SEC63 SEC63 homolog, protein translocation regulator, Chlorocebus sabaeus [A0A0D9RR21]

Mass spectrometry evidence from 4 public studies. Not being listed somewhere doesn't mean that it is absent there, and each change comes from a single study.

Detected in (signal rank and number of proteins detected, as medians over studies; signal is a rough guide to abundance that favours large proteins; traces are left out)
Vero E6 cells (Chlorocebus sabaeus with Severe acute respiratory syndrome coronavirus 2) [rank 1700 of 4400 (3 studies, 1300 to 2200)]
Vero E6 cells [rank 2100 of 6100 (1 study)]
COS-7 cells [rank 3000 of 7900 (1 study)]